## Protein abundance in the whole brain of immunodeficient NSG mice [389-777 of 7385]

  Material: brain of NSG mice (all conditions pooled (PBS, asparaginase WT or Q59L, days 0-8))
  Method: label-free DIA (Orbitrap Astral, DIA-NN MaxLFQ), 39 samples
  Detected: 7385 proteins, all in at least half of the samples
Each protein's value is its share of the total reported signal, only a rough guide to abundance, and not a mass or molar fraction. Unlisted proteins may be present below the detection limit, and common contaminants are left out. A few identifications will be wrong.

Rank	Gene	Accession	Share (%)	Found in
389	Ndufa7	Q9Z1P6	0.045	39/39
390	Ptma	P26350	0.045	39/39
391	Cotl1	Q9CQI6	0.045	39/39
392	Otub1	Q7TQI3	0.045	39/39
393	Gnas	Q6R0H7	0.045	39/39
394	Mapk1	P63085	0.045	39/39
395	Rps28	P62858	0.045	39/39
396	Cadps	Q80TJ1	0.045	39/39
397	Vps35	Q9EQH3	0.045	39/39
398	Arpc5l	Q9D898	0.045	39/39
399	Hprt1	P00493	0.044	39/39
400	Hpcal4	Q8BGZ1	0.044	39/39
401	Rack1	P68040	0.044	39/39
402	Hdgfl3	Q9JMG7	0.044	39/39
403	Canx	P35564	0.044	39/39
404	Snca	O55042	0.044	39/39
405	Gatd3	Q9D172	0.044	39/39
406	Sh3bgrl3	Q91VW3	0.044	39/39
407	Lgi1	Q9JIA1	0.044	39/39
408	Slc2a3	P32037	0.043	39/39
409	Nedd8	P29595	0.043	39/39
410	Cbr1	P48758	0.043	39/39
411	Prkar2a	P12367	0.043	39/39
412	Add2	Q9QYB8	0.043	39/39
413	Map1b	P14873	0.043	39/39
414	Apoe	P08226	0.043	39/39
415	Rpl13	P47963	0.043	39/39
416	Tmsb4x	P20065	0.043	39/39
417	Sri	Q6P069	0.043	39/39
418	Rps25	P62852	0.043	39/39
419	Wdr7	Q920I9	0.043	39/39
420	Add1	Q9QYC0	0.042	39/39
421	Dnm1l	Q8K1M6	0.042	39/39
422	Atp2b2	Q9R0K7	0.042	39/39
423	Echs1	Q8BH95	0.042	39/39
424	Rps10	P63325	0.042	39/39
425	Kras	P32883	0.042	39/39
426	Capzb	P47757	0.042	39/39
427	Ubqln2	Q9QZM0	0.042	39/39
428	Opcml	G5E8G3	0.042	39/39
429	Rps18	P62270	0.041	39/39
430	Hibadh	Q99L13	0.041	39/39
431	Psma4	Q9R1P0	0.041	39/39
432	Ctbp1	O88712	0.041	39/39
433	Bdh1	Q80XN0	0.041	39/39
434	Myl6	Q60605	0.041	39/39
435	Sar1b	Q9CQC9	0.041	39/39
436	Tpm3-rs7	D3Z2H9	0.04	39/39
437	Arpc1a	Q9R0Q6	0.04	39/39
438	Oxr1	Q4KMM3	0.04	39/39
439	Rpl6	P47911	0.04	39/39
440	Pcsk1n	Q9QXV0	0.04	39/39
441	Vapa	Q9WV55	0.04	39/39
442	Ptpa	P58389	0.04	39/39
443	Tnr	Q8BYI9	0.04	39/39
444	Txnl1	Q8CDN6	0.04	39/39
445	Bphl	Q8R164	0.04	39/39
446	Bcan	Q61361	0.04	39/39
447	Rpl18	P35980	0.04	39/39
448	Sh3bgrl2	Q8BG73	0.04	39/39
449	Psmb6	Q60692	0.04	39/39
450	Sars1	P26638	0.039	39/39
451	H2az1/H2az2	P0C0S6	0.039	39/39
452	Vcan	Q62059	0.039	39/39
453	Aldh2	P47738	0.039	39/39
454	Nipsnap2	O55126	0.039	39/39
455	Septin6	Q9R1T4	0.039	39/39
456	Ndufb9	Q9CQJ8	0.039	39/39
457	Sgip1	Q8VD37	0.039	39/39
458	Esd	Q9R0P3	0.039	39/39
459	Ncl	P09405	0.039	39/39
460	Pgm2l1	Q8CAA7	0.039	39/39
461	Cnrip1	Q5M8N0	0.039	39/39
462	Gap43	P06837	0.039	39/39
463	Calb1	P12658	0.038	39/39
464	Cct6a	P80317	0.038	39/39
465	Mtnd1	P03888	0.038	39/39
466	Glod4	Q9CPV4	0.038	39/39
467	Rab7a	P51150	0.038	39/39
468	Psip1	Q99JF8	0.038	39/39
469	Actn4	P57780	0.038	39/39
470	Pdxp	P60487	0.038	39/39
471	Myo5a	Q99104	0.038	39/39
472	Aldh6a1	Q9EQ20	0.038	39/39
473	Pcbp1	P60335	0.038	39/39
474	H1-2	P15864	0.038	39/39
475	Rpl22	P67984	0.038	39/39
476	Rab6b	P61294	0.038	39/39
477	Phgdh	Q61753	0.038	39/39
478	Pgp	Q8CHP8	0.038	39/39
479	Ppp1cb	P62141	0.037	39/39
480	Etfb	Q9DCW4	0.037	39/39
481	Ncan	P55066	0.037	39/39
482	Pip4k2a	O70172	0.037	39/39
483	Sfpq	Q8VIJ6	0.037	39/39
484	Rps2	P25444	0.037	39/39
485	Plec	Q9QXS1	0.037	39/39
486	Dpysl5	Q9EQF6	0.037	39/39
487	Eif4a2	P10630	0.037	39/39
488	Psma6	Q9QUM9	0.037	39/39
489	Ndufab1	Q9CR21	0.037	39/39
490	Hmgb1	P63158	0.037	39/39
491	Cct3	P80318	0.037	39/39
492	Cmpk1	Q9DBP5	0.037	39/39
493	Hnrnpl	Q8R081	0.037	39/39
494	Gphn	Q8BUV3	0.037	39/39
495	Phf24	Q80TL4	0.037	39/39
496	Cap1	P40124	0.037	39/39
497	Hsp90b1	P08113	0.036	39/39
498	Cyb5r3	Q9DCN2	0.036	39/39
499	Sirpa	P97797	0.036	39/39
500	Idh1	O88844	0.036	39/39
501	Rps9	Q6ZWN5	0.036	39/39
502	Ahcyl2	Q68FL4	0.036	39/39
503	Hnrnpu	Q8VEK3	0.036	39/39
504	Ndrg3	Q9QYF9	0.036	39/39
505	Ptprz1	B9EKR1	0.036	39/39
506	Akr1a1	Q9JII6	0.036	39/39
507	Tomm70	Q9CZW5	0.036	39/39
508	Rpl4	Q9D8E6	0.036	39/39
509	Pafah1b1	P63005	0.036	39/39
510	Aqp4	P55088	0.036	39/39
511	Dnm3	Q8BZ98	0.036	39/39
512	Rpl15	Q9CZM2	0.036	39/39
513	Necap1	Q9CR95	0.036	39/39
514	Pgm1	Q9D0F9	0.036	39/39
515	Ndrg4	Q8BTG7	0.036	39/39
516	Hsph1	Q61699	0.035	39/39
517	Cyrib	Q921M7	0.035	39/39
518	Slc17a7	Q3TXX4	0.035	39/39
519	Lman2	Q9DBH5	0.035	39/39
520	Aldh5a1	Q8BWF0	0.035	39/39
521	Pak1	O88643	0.035	39/39
522	Rps12	P63323	0.035	39/39
523	Hnrnpm	Q9D0E1	0.035	39/39
524	Me3	Q8BMF3	0.035	39/39
525	Cap2	Q9CYT6	0.035	39/39
526	Gja1	P23242	0.035	39/39
527	Psat1	Q99K85	0.035	39/39
528	Prkaca	P05132	0.035	39/39
529	Uqcr10	Q8R1I1	0.035	39/39
530	Homer1	Q9Z2Y3	0.035	39/39
531	Arl8b	Q9CQW2	0.035	39/39
532	Aak1	Q3UHJ0	0.035	39/39
533	Set	Q9EQU5	0.035	39/39
534	Rala	P63321	0.034	39/39
535	Sv2b	Q8BG39	0.034	39/39
536	Csrp1	P97315	0.034	39/39
537	Gna13	P27601	0.034	39/39
538	Nap1l1	P28656	0.034	39/39
539	Ank2	Q8C8R3	0.034	39/39
540	Map2k4	P47809	0.034	39/39
541	Hnrnph1	O35737	0.034	39/39
542	Anp32a	O35381	0.034	39/39
543	Pc	Q05920	0.034	39/39
544	Naip1	Q9QWK5	0.034	39/39
545	Ensa	P60840	0.034	39/39
546	Rpl23a	P62751	0.034	39/39
547	Rps15a	P62245	0.034	39/39
548	Ivd	Q9JHI5	0.033	39/39
549	Gna11	P21278	0.033	39/39
550	Rps3a	P97351	0.033	39/39
551	Atp6ap1	Q9R1Q9	0.033	39/39
552	Tmem65	Q4VAE3	0.033	39/39
553	Aars1	Q8BGQ7	0.033	39/39
554	Asrgl1	Q8C0M9	0.033	39/39
555	Myo1d	Q5SYD0	0.033	39/39
556	Pdhx	Q8BKZ9	0.033	39/39
557	Gpd1	P13707	0.033	39/39
558	Actr1a	P61164	0.033	39/39
559	Mtco1	P00397	0.033	39/39
560	Skp1	Q9WTX5	0.033	39/39
561	Rab14	Q91V41	0.033	39/39
562	Camkv	Q3UHL1	0.032	39/39
563	Tmx2	Q9D710	0.032	39/39
564	Slc6a1	P31648	0.032	39/39
565	Nipsnap1	O55125	0.032	39/39
566	Ewsr1	Q61545	0.032	39/39
567	Stx1a	O35526	0.032	39/39
568	Gnb5	P62881	0.032	39/39
569	Grhpr	Q91Z53	0.032	39/39
570	Rufy3	Q9D394	0.032	39/39
571	Hnrnpc	Q9Z204	0.032	39/39
572	Rab5b	P61021	0.032	39/39
573	P4hb	P09103	0.032	39/39
574	Rac1	P63001	0.032	39/39
575	Pfkl	P12382	0.032	39/39
576	Arpc3	Q9JM76	0.032	39/39
577	Ola1	Q9CZ30	0.032	39/39
578	Tcp1	P11983	0.032	39/39
579	Cct7	P80313	0.031	39/39
580	Pcmt1	P23506	0.031	39/39
581	Dctn2	Q99KJ8	0.031	39/39
582	Sumo2	P61957	0.031	39/39
583	Ddx3y	Q62095	0.031	39/39
584	Ndufa5	Q9CPP6	0.031	39/39
585	Rpl7a	P12970	0.031	39/39
586	Cct8	P42932	0.031	39/39
587	Opa1	P58281	0.031	39/39
588	Prkcg	P63318	0.031	39/39
589	Tomm22	Q9CPQ3	0.031	39/39
590	Nrcam	Q810U4	0.031	39/39
591	Psmb5	O55234	0.031	39/39
592	Maoa	Q64133	0.031	39/39
593	Cdipt	Q8VDP6	0.031	39/39
594	Cadm1	Q8R5M8	0.031	39/39
595	Cox6c	Q9CPQ1	0.031	39/39
596	Fasn	P19096	0.03	39/39
597	Gnl1	P36916	0.03	39/39
598	Ddx17	Q501J6	0.03	39/39
599	Rap1b	Q99JI6	0.03	39/39
600	Psma3	O70435	0.03	39/39
601	Hadha	Q8BMS1	0.03	39/39
602	Epn1	Q80VP1	0.03	39/39
603	Sh3gl1	Q62419	0.03	39/39
604	Psmb7	P70195	0.03	39/39
605	Psmb4	P99026	0.03	39/39
606	Coro1c	Q9WUM4	0.03	39/39
607	Ube2l3	P68037	0.03	39/39
608	Kpnb1	P70168	0.03	39/39
609	Vat1	Q62465	0.03	39/39
610	Pitpna	P53810	0.03	39/39
611	Lsamp	Q8BLK3	0.03	39/39
612	Bsg	P18572	0.03	39/39
613	Nudt2	P56380	0.03	39/39
614	Eif4b	Q8BGD9	0.03	39/39
615	Acp1	Q9D358	0.029	39/39
616	Lgalsl	Q8VED9	0.029	39/39
617	Macroh2a1	Q9QZQ8	0.029	39/39
618	Ap1m1	P35585	0.029	39/39
619	Hpcal1	P62748	0.029	39/39
620	Myl12b	Q3THE2	0.029	39/39
621	Tst	P52196	0.029	39/39
622	Diras2	Q5PR73	0.029	39/39
623	Cct4	P80315	0.029	39/39
624	Dclk1	Q9JLM8	0.029	39/39
625	Ahcy	P50247	0.029	39/39
626	Fkbp2	P45878	0.029	39/39
627	Snrpd3	P62320	0.029	39/39
628	Rtn1	Q8K0T0	0.029	39/39
629	Ndufb4	Q9CQC7	0.029	39/39
630	Dlg2	Q91XM9	0.028	39/39
631	Serpina3k	P07759	0.028	39/39
632	Negr1	Q80Z24	0.028	39/39
633	Ppp1r7	Q3UM45	0.028	39/39
634	Scrn1	Q9CZC8	0.028	39/39
635	Nudc	O35685	0.028	39/39
636	Psmb1	O09061	0.028	39/39
637	Fbxo2	Q80UW2	0.028	39/39
638	Ppme1	Q8BVQ5	0.028	39/39
639	Rad23b	P54728	0.028	39/39
640	Ap2s1	P62743	0.028	39/39
641	Ppid	Q9CR16	0.028	39/39
642	Idh2	P54071	0.027	39/39
643	Hapln1	Q9QUP5	0.027	39/39
644	Epb41l1	Q9Z2H5	0.027	39/39
645	Klc2	O88448	0.027	39/39
646	Khdrbs1	Q60749	0.027	39/39
647	Apoo	Q9DCZ4	0.027	39/39
648	Hnrnpa0	Q9CX86	0.027	39/39
649	Psma5	Q9Z2U1	0.027	39/39
650	Pgls	Q9CQ60	0.027	39/39
651	Cacna2d1	O08532	0.027	39/39
652	Gnaq	P21279	0.027	39/39
653	Rgs7	O54829	0.027	39/39
654	Hadh	Q61425	0.027	39/39
655	Sacm1l	Q9EP69	0.027	39/39
656	Adss2	P46664	0.027	39/39
657	Pcp4l1	Q6W8Q3	0.027	39/39
658	Tom1l2	Q5SRX1	0.027	39/39
659	Grb2	Q60631	0.027	39/39
660	Acadl	P51174	0.027	39/39
661	Epb41l2	O70318	0.027	39/39
662	Dmtn	Q9WV69	0.027	39/39
663	Rpsa	P14206	0.027	39/39
664	Myl9	Q9CQ19	0.027	39/39
665	Aldh1l1	Q8R0Y6	0.027	39/39
666	Rpl13a	P19253	0.027	39/39
667	Ctsb	P10605	0.027	39/39
668	Nt5c	Q9JM14	0.027	39/39
669	Msn	P26041	0.026	39/39
670	Trim28	Q62318	0.026	39/39
671	Sub1	P11031	0.026	39/39
672	Ahsa1	Q8BK64	0.026	39/39
673	Ddx5	Q61656	0.026	39/39
674	Acot13	Q9CQR4	0.026	39/39
675	Cds2	Q99L43	0.026	39/39
676	Slc25a27	Q9D6D0	0.026	39/39
677	Hadhb	Q99JY0	0.026	39/39
678	Srsf1	Q6PDM2	0.026	39/39
679	Adam23	Q9R1V7	0.026	39/39
680	Nme2	Q01768	0.026	39/39
681	Acly	Q91V92	0.026	39/39
682	Syt2	P46097	0.026	39/39
683	Lancl1	O89112	0.026	39/39
684	Ddx39b	Q9Z1N5	0.025	39/39
685	Map4	P27546	0.025	39/39
686	Mpp2	Q9WV34	0.025	39/39
687	Eef1g	Q9D8N0	0.025	39/39
688	Nckap1	P28660	0.025	39/39
689	Psmb2	Q9R1P3	0.025	39/39
690	Rps14	P62264	0.025	39/39
691	Cox7a2l	Q61387	0.025	39/39
692	Kcnab2	P62482	0.025	39/39
693	Atox1	O08997	0.025	39/39
694	Ndufs5	Q99LY9	0.025	39/39
695	Ppa1	Q9D819	0.025	39/39
696	Rps23	P62267	0.025	39/39
697	Nsfl1c	Q9CZ44	0.025	39/39
698	Rpl36	P47964	0.025	39/39
699	Ugp2	Q91ZJ5	0.025	39/39
700	Dnaja2	Q9QYJ0	0.025	39/39
701	Nudt3	Q9JI46	0.025	39/39
702	Anxa7	Q07076	0.025	39/39
703	Rab5c	P35278	0.025	39/39
704	Dpysl4	O35098	0.025	39/39
705	Aoc1	Q8JZQ5	0.025	37/39
706	Rpl24	Q8BP67	0.025	39/39
707	Trim3	Q9R1R2	0.025	39/39
708	Hras	Q61411	0.024	39/39
709	Pabpc1	P29341	0.024	39/39
710	Hpca	P84075	0.024	39/39
711	Gpd1l	Q3ULJ0	0.024	39/39
712	Acyp2	P56375	0.024	39/39
713	Sdr39u1	Q5M8N4	0.024	39/39
714	Septin4	P28661	0.024	39/39
715	Rps8	P62242	0.024	39/39
716	Nherf1	P70441	0.024	39/39
717	Sfxn5	Q925N0	0.024	39/39
718	Ppp1ca	P62137	0.024	39/39
719	Phyhipl	Q8BGT8	0.024	39/39
720	Cops7a	Q9CZ04	0.024	39/39
721	Rps13	P62301	0.024	39/39
722	Dctn1	O08788	0.024	39/39
723	Rpl7	P14148	0.024	39/39
724	Lta4h	P24527	0.024	39/39
725	Fau	P62862	0.024	39/39
726	Hibch	Q8QZS1	0.024	39/39
727	Rpl21	O09167	0.024	39/39
728	Atp5mk	Q78IK2	0.024	39/39
729	Fn3krp	Q8K274	0.024	39/39
730	Khsrp	Q3U0V1	0.024	39/39
731	Aspa	Q8R3P0	0.024	39/39
732	Ndufv3	Q8BK30	0.024	39/39
733	Psma1	Q9R1P4	0.024	39/39
734	Skt	A2AQ25	0.023	39/39
735	Arf6	P62331	0.023	39/39
736	Glrx3	Q9CQM9	0.023	39/39
737	Rbbp9	O88851	0.023	39/39
738	Mpst	Q99J99	0.023	39/39
739	Vat1l	Q80TB8	0.023	39/39
740	Serpinb1a	Q9D154	0.023	39/39
741	Pgrmc1	O55022	0.023	39/39
742	Hapln4	Q80WM4	0.023	39/39
743	Ncbp2as2	A0A0J9YTR2	0.023	33/39
744	Cct5	P80316	0.023	39/39
745	Hsd17b10	O08756	0.023	39/39
746	Lap3	Q9CPY7	0.023	39/39
747	Slc12a2	P55012	0.023	39/39
748	Afg3l2	Q8JZQ2	0.023	39/39
749	Dnm2	P39054	0.023	39/39
750	Atp2b4	Q6Q477	0.023	39/39
751	Dlg1	Q811D0	0.023	39/39
752	Timm8a1	Q9WVA2	0.023	39/39
753	Plpp3	Q99JY8	0.023	39/39
754	Tsn	Q62348	0.023	39/39
755	Hpx	Q91X72	0.023	39/39
756	Lmna	P48678	0.023	39/39
757	Mobp	Q9D2P8	0.023	39/39
758	Scp2	P32020	0.023	39/39
759	Dtd1	Q9DD18	0.023	39/39
760	Rpl9	P51410	0.022	39/39
761	Dync1li1	Q8R1Q8	0.022	39/39
762	Ddb1	Q3U1J4	0.022	39/39
763	Acsbg1	Q99PU5	0.022	39/39
764	Pzp	Q61838	0.022	39/39
765	Bpnt1	Q9Z0S1	0.022	39/39
766	Rps19	Q9CZX8	0.022	39/39
767	Pld3	O35405	0.022	39/39
768	Aldh9a1	Q9JLJ2	0.022	39/39
769	Gpx4	O70325	0.022	39/39
770	Ppp2r2a	Q6P1F6	0.022	39/39
771	Gdap1l1	Q8VE33	0.022	39/39
772	Cyfip1	Q7TMB8	0.022	39/39
773	H2bu2	Q9D2U9	0.022	39/39
774	Coro2b	Q8BH44	0.022	39/39
775	Snrnp70	Q62376	0.022	39/39
776	Kgd4	Q9CQX8	0.022	39/39
777	Dlg4	Q62108	0.022	39/39